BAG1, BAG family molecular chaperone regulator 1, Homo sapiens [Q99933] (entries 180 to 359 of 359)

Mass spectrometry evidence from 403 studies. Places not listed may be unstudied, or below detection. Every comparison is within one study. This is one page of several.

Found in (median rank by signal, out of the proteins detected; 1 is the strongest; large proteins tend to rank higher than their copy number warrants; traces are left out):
kidney cortex | no. 3700 of 6200 (1 study)
MDA-MB-231-LM2 cells | no. 3500 of 5600 (1 study)
endothelial colony forming cells | no. 4300 of 8300 (1 study)
AML cells | no. 3700 of 6000 (3 studies, 3000 to 4200)
TT cells | no. 4300 of 8100 (1 study)
LS174T cells | no. 3700 of 6000 (1 study)
BE(2)-C cells | no. 4100 of 7400 (1 study)
Jurkat cells | no. 4000 of 7100 (8 studies, middle half 2900 to 4200)
vertebra | no. 3600 of 5700 (1 study)
Huh7 cells | no. 4500 of 9000 (4 studies, 3100 to 5100)
iPSC-derived neural cells | no. 4300 of 8300 (1 study)
lung tumor | no. 3900 of 6800 (2 studies, 3900 to 4000)
myocardium | no. 3700 of 6000 (1 study)
hESC-derived organoids | no. 4000 of 7200 (1 study)
Flp-In T-REx 293 cells | no. 4400 of 8300 (1 study)
SEM cells | no. 4300 of 8100 (1 study)
NT2-D1 cells | no. 3300 of 4800 (1 study)
HFFF-TERT fibroblasts | no. 3600 of 5700 (1 study)
heart left ventricle | no. 4000 of 6800 (2 studies, 2900 to 5100)
SUM159PT cells | no. 3900 of 6400 (2 studies, 3600 to 4100)
breast tumor | no. 4000 of 6700 (1 study)
HEK293 cells | no. 4400 of 8100 (9 studies, middle half 2600 to 4600)
medulloblastoma | no. 4300 of 7700 (2 studies, 3000 to 5500)
DLD-1 cells | no. 4700 of 9300 (2 studies, 4500 to 4900)
UT-7 cells | no. 3700 of 5900 (1 study)
SH-SY5Y cells | no. 4200 of 7500 (8 studies, middle half 3600 to 4900)
bone marrow mesenchymal stromal cells | no. 3700 of 5800 (1 study)
DKFZ-BT40 cells | no. 3700 of 5600 (1 study)
iPSC-derived cardiomyocytes | no. 3900 of 6200 (3 studies, 3600 to 6100)
kidney tubulointerstitium | no. 4000 of 6800 (1 study)
HFFF-TERT fibroblasts (Homo sapiens with Vaccinia virus) | no. 3700 of 5800 (1 study)
induced pluripotent stem cells | no. 4400 of 8000 (5 studies, 3600 to 5700)
MelJuSo cells | no. 4000 of 6700 (1 study)
JJN-3 cells | no. 4500 of 8400 (1 study)
KG-1 cells | no. 3800 of 6000 (1 study)
choroid plexus organoids | no. 3900 of 6300 (1 study)
1321N1 cells | no. 5200 of 11000 (1 study)
BLM cells | no. 4400 of 7700 (1 study)
Flp-In 293 cells | no. 4300 of 7700 (1 study)
RKO cells | no. 4200 of 7300 (3 studies, 2600 to 4500)
jejunal enterocytes | no. 3900 of 6200 (1 study)
embryonic stem cells | no. 4800 of 9300 (2 studies, 4300 to 5300)
PC-3 cells | no. 4200 of 7200 (6 studies, 2700 to 5100)
telencephalic organoids | no. 3800 of 5900 (1 study)
LNCaP AI cells | no. 4100 of 6700 (1 study)
UM-UC-3 cells | no. 3600 of 5200 (1 study)
low-grade serous ovarian carcinoma cell lines | no. 3700 of 5500 (1 study)
A549-ACE2 cells (Homo sapiens with Severe acute respiratory syndrome coronavirus 2) | no. 3800 of 5700 (1 study)
A375 cells | no. 4100 of 6500 (4 studies, 2600 to 5300)
esophagus | no. 3900 of 6000 (1 study)
SW1990 cells | no. 4200 of 7000 (1 study)
cultured breast cell line | no. 4200 of 6900 (1 study)
liver metastasis | no. 4300 of 7000 (1 study)
cardiac organoids | no. 4100 of 6600 (1 study)
colon goblet cells | no. 4200 of 6800 (1 study)
intestinal organoid monolayers (Homo sapiens with microbial community) | no. 4100 of 6300 (1 study)
head and neck squamous cell carcinoma tumor | no. 4900 of 9200 (1 study)
colon organoids | no. 4500 of 7500 (1 study)
interventricular septum | no. 3800 of 5400 (1 study)
LP-1 cells | no. 4700 of 8100 (1 study)
KM12L4a cells | no. 3900 of 5600 (1 study)
glioblastoma cells | no. 4400 of 7200 (3 studies, 4200 to 5800)
HEK293T cells | no. 4800 of 8300 (8 studies, middle half 3800 to 5900)
monocyte-derived macrophages | no. 4000 of 5800 (3 studies, 3700 to 4600)
DAOY cells | no. 4400 of 7000 (1 study)
urothelial cells | no. 4600 of 7500 (1 study)
HaCaT cells (Homo sapiens with Human alphaherpesvirus 1) | no. 4000 of 5800 (1 study)
IMR-90 cells | no. 4600 of 7500 (1 study)
ovarian clear cell carcinoma cells | no. 4100 of 6100 (1 study)
HaCaT cells | no. 5000 of 9000 (2 studies, 5000 to 5100)
induced neurons | no. 4600 of 7600 (3 studies, 3700 to 4600)
SK-MEL-28 cells | no. 5500 of 11000 (1 study)
MCF10A cells | no. 4500 of 7300 (4 studies, 3500 to 5200)
SKOV3-IP1 cells | no. 4200 of 6300 (1 study)
renal proximal tubular epithelial cells (Homo sapiens with BK polyomavirus) | no. 4300 of 6400 (1 study)
urothelial cells (Homo sapiens with BK polyomavirus) | no. 4600 of 7500 (1 study)
prostate cancer organoids | no. 4500 of 7100 (1 study)
HEK293 Flp-In cells | no. 4900 of 8400 (1 study)
iPSC-derived retinal pigment epithelium | no. 4600 of 7600 (1 study)
LM2 cells | no. 4600 of 7400 (1 study)
SW620 cells | no. 4600 of 7300 (2 studies, 3700 to 5500)
cancer-associated fibroblasts | no. 4400 of 6700 (2 studies, 4100 to 4700)
MFM223 and MDA-MB-231 cells | no. 4500 of 6900 (1 study)
1BR3-hTERT cells | no. 4700 of 7400 (1 study)
GSC456 glioblastoma stem cells | no. 4500 of 7000 (1 study)
osteosarcoma cells | no. 4600 of 7100 (1 study)
NCI-H1975 cells | no. 4800 of 7900 (1 study)
HFFF-TERT fibroblasts (Homo sapiens with human cytomegalovirus) | no. 4700 of 7300 (1 study)
H460 cells | no. 4400 of 6500 (1 study)
metastatic pancreatic ductal adenocarcinoma tumor | no. 4600 of 7000 (1 study)
kidney tubular epithelial cells | no. 5300 of 9200 (1 study)
foreskin fibroblasts | no. 4700 of 7200 (1 study)
HCT116 cells | no. 5100 of 8300 (6 studies, 4500 to 5800)
MEL202 R625G-DEG cells | no. 5100 of 7900 (1 study)
hTERT RPE-1 cells | no. 5000 of 7800 (2 studies, 4800 to 5300)
U2OS cells | no. 5000 of 7800 (4 studies, 4000 to 6100)
MEG-01 cells | no. 4900 of 7300 (2 studies)
blood outgrowth endothelial cells | no. 5200 of 8300 (1 study)
embryoid bodies | no. 4900 of 7200 (1 study)
MAST109 cells | no. 5400 of 8700 (1 study)
cholangiocytes | no. 5100 of 7500 (1 study)
SK-MEL-2 cells | no. 5300 of 8000 (1 study)
NCI-H2030 cells | no. 5300 of 7900 (1 study)
SW480 cells | no. 5500 of 8500 (3 studies, 2500 to 5800)
HUVEC | no. 5500 of 8500 (3 studies, 3900 to 5800)
SK-MEL-147 cells | no. 5300 of 8000 (1 study)
Mast97 cells | no. 5600 of 8700 (1 study)
cardiac endothelial cells | no. 5500 of 8400 (1 study)
renal proximal tubular epithelial cells | no. 5200 of 7500 (1 study)
gastric cancer cell lines | no. 5200 of 7500 (1 study)
293T cells | no. 5300 of 7600 (1 study)
KCNR cells | no. 5700 of 8700 (1 study)
NCI-H660 cells | no. 5900 of 9500 (1 study)
medulloblastoma tumor | no. 5600 of 8300 (1 study)
liver endothelial cells | no. 5700 of 8400 (1 study)
cultured cancer cells | no. 5700 of 8300 (1 study)
lung endothelial cells | no. 5800 of 8500 (1 study)
aortic endothelial cells | no. 5900 of 8600 (1 study)

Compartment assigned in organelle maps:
cytosol, including cytoskeleton | HCC827 cells, MCF7 cells, U251 cells
proteasome | HEK293 cells

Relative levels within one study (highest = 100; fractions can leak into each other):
haematopoietic and lymphoid cancer cell lines 100, prostate cancer cell lines 81, large intestine cancer cell lines 55, autonomic ganglia cancer cell lines 45, down to biliary tract cancer cell lines 13
SK-BR-3 cells 100, HCC1187 cells 70, LCC2 cells 70, BT-549 cells 69, down to HCC1569 cells 49
MCF7 cells 100, T47D cells 89, HCC1143 cells 66, BT-20 cells 64, down to MDA-MB-157 cells 47
NB4 cells 100, PLB-985 cells 51, MV4-11 cells 42, EOL-1 cells 41, down to HEL92.1.7 cells 15
TT cells 100, COR-L24 cells 97, SU.86.86 cells 1, KYSE-270 cells 1
MCF7 cells 100, Jurkat cells 78, BLM cells 71, NCI-H1975 cells 57, down to A431 cells 33
HPAC cells 100, AsPC-1 cells 36, SW1990 cells 23, MIA PaCa-2 cells 12, down to Panc 10.05 cells 1

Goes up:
osteogenic induction for 14 days vs growth medium (day 0), mock control cells, in human ASC/TERT1 adipose-derived mesenchymal stem cells carrying an empty vector: 2.1× (n=3)
osteogenic induction for 14 days vs growth medium (day 0), control shRNA cells, in human ASC/TERT1 adipose-derived mesenchymal stem cells carrying a control shRNA vector: 3.1× (n=3)
covalent PIN1 inhibitor CL41 vs DMSO, in cultured human cells: 1.3× (n=2)
embryoid body differentiation vs undifferentiated stem cells, in embryoid bodies differentiated from human H9 embryonic stem cells vs human H9 embryonic stem cells: 1.4× (n=3)
HSV-1 infection 36 h vs 0 h, in human gingival fibroblasts cultured in vitro: 1.6× (n=3)
HSV-1 infection 48 h vs 0 h, in human gingival fibroblasts cultured in vitro: 1.8× (n=3)
HSV-1 infection 72 h vs 0 h, in human gingival fibroblasts cultured in vitro: 2× (n=3)
auxin-induced UPF1 depletion (18 h) vs DMSO, in human HCT116 cells with auxin-inducible degron-tagged UPF1: 1.8× (n=5)
auxin-induced UPF1 depletion (24 h) vs DMSO, in human HCT116 cells with auxin-inducible degron-tagged UPF1: 2× (n=4)
hypoxia (1% O2, 1 week) vs normoxia (21% O2), in human HEK293 wild-type cells: 1.6× (n=3)
Ngn2-induced neurons (18 days) vs hiPSCs, in human hiPSC-derived Ngn2-induced neurons vs human hiPSCs: 8.7× (n=2)
day 1 vs day 0 of neuronal differentiation, in H9 human embryonic stem cells differentiating into induced neurons by NGN2 induction: 1.5× (n=2)
day 2 vs day 0 of neuronal differentiation, in H9 human embryonic stem cells differentiating into induced neurons by NGN2 induction: 1.7× (n=2)
day 4 vs day 0 of neuronal differentiation, in H9 human embryonic stem cells differentiating into induced neurons by NGN2 induction: 3× (n=2)
day 6 vs day 0 of neuronal differentiation, in H9 human embryonic stem cells differentiating into induced neurons by NGN2 induction: 3.6× (n=2); this study has 3 more such comparisons
day 7 of neuronal induction vs undifferentiated iPSCs, in human iPSC-derived cells carrying doxycycline-inducible NGN2, cultured feeder-free: 3.2× (n=3)
day 14 of neuronal induction vs undifferentiated iPSCs, in human iPSC-derived cells carrying doxycycline-inducible NGN2, cultured feeder-free: 3.5× (n=3)
day 3 of neuronal differentiation vs undifferentiated iPSCs, in human KOLF2.1J iPSCs differentiated into neurons in culture: 1.5× (n=5)
day 10 of neuronal differentiation vs undifferentiated iPSCs, in human KOLF2.1J iPSCs differentiated into neurons in culture: 2× (n=5)
day 14 of neuronal differentiation vs undifferentiated iPSCs, in human KOLF2.1J iPSCs differentiated into neurons in culture: 2.4× (n=5)
day 21 of neuronal differentiation vs undifferentiated iPSCs, in human KOLF2.1J iPSCs differentiated into neurons in culture: 2.5× (n=5)
day 28 of neuronal differentiation vs undifferentiated iPSCs, in human KOLF2.1J iPSCs differentiated into neurons in culture: 2.1× (n=5)
erdafitinib-resistant vs parental, in human JMSU1 bladder cancer cells: 1.5× (n=3)
differentiation day 2 (48 h) vs proliferating myoblasts (day -1), in immortalized human KM155C25 skeletal muscle satellite cells: 1.4× (n=3)
differentiation day 3 (72 h) vs proliferating myoblasts (day -1), in immortalized human KM155C25 skeletal muscle satellite cells: 1.4× (n=3)
differentiation day 4 (96 h) vs proliferating myoblasts (day -1), in immortalized human KM155C25 skeletal muscle satellite cells: 1.4× (n=3)
day 15 of differentiation vs day 0, wild type, in human LUHMES cells differentiated towards neurons in culture: 1.6× (n=3)
STARD7 shRNA knockdown vs control shRNA, in human MCF7 breast cancer cells: 1.6× (n=3)
day 10 vs day 1 of differentiation, with IGF1, in primary human myotubes differentiated in culture from skeletal muscle myoblasts in serum-free medium: 1.5× (n=4)
signet ring carcinoma cells vs non-cancerous epithelial cells, in laser-microdissected cells from formalin-fixed prostate tissue of a patient with signet ring cell carcinoma: 2.3× (n=3)
retinoic acid (7 days) vs vehicle, in human SH-SY5Y neuroblastoma cells: 1.7× (n=3)
differentiated vs undifferentiated, wild type, in human SH-SY5Y neuroblastoma cells: 2.1× (n=3)
TA shRNA knockdown vs wild type (10 days), in human WaGa Merkel cell carcinoma cells: 1.6× (n=3)

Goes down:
BRAF-inhibitor-resistant A375R vs parental A375, both DMSO-treated, in BRAF-inhibitor-resistant human A375R melanoma cells selected with PLX4032 vs human A375 melanoma cells: 1.6× (n=4)
GC7 vs untreated, in human DU145 prostate cancer cells: 1.6× (n=3)
invasive carcinoma vs FOXJ1-negative epithelium, in laser-microdissected epithelial cells from human fallopian tube lesions and high-grade serous carcinoma: 1.7× (n=6)
chronic heat stress 39 °C for 4 days vs 37 °C, Hsp90α knockout, in human HEK293T cells: 1.5× (n=3)
chronic heat stress 39 °C for 4 days vs 37 °C, Hsp90β knockout, in human HEK293T cells: 1.6× (n=3)
PNPLA3-I148M vs wild-type PNPLA3, in human Hep3B hepatoma cells with endogenous PNPLA3 (HiBiT-tagged): 1.4× (n=8)
iPSC 201B7 vs parental dermal fibroblasts, in human induced pluripotent stem cells 201B7 vs human dermal fibroblasts HDF1388 in culture: 2.2× (n=3)
day 1 vs day 0 of doxycycline-induced NGN3 differentiation, in human NGN3-inducible iPSC-derived neurons (NGN3m line) differentiated in culture: 1.6× (n=3)
chronic BRAF-inhibitor resistant vs parental, both DMSO-treated, in human K029A melanoma cells: 1.5× (n=3)
Melbourne Medium vs conventional DMEM, both in 2D culture, in human MCF-7 breast cancer cells: 1.6× (n=4)
human plasma-like medium vs conventional DMEM, both in 2D culture, in human MCF-7 breast cancer cells: 1.8× (n=4)
IGF1 supplementation vs none, day 7 of differentiation, in primary human myotubes differentiated in culture from skeletal muscle myoblasts in serum-free medium: 2.1× (n=4)
reconditioning with whole blood vs decellularized, in tissue-engineered human veins: 1.4× (n=15)

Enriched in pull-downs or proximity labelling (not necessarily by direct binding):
GFP-TAF2-IDR pull-down vs control pull-down, in anti-GFP pull-downs from human cultured cells: 2.4× (n=4)
ADAR1 p150 wild-type bait vs GFP control bait, no interferon, in tagged-bait pull-downs from human Flp-In T-REx 293 cells: quantified only in p150 WT untreated (n=2)
ADAR1 p150 wild-type bait vs GFP control bait, interferon treated, in tagged-bait pull-downs from human Flp-In T-REx 293 cells: quantified only in p150 WT IFN (n=3)
RPN11-tag pull-down vs untagged wild-type control, both crosslinked, in streptavidin pull-downs from human HCT116 cells: quantified only in RPN11 bait (n=2)

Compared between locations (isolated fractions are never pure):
HepG2 cells vs PH5CH hepatocytes, in Homo sapiens: 2.7× higher (n=3)
HT-29 cells vs iPSCs, in Homo sapiens: 1.9× higher (n=3)
PC3 vs 22RV1 cells, both vehicle controls in full medium, in Homo sapiens: 6.5× lower (n=2)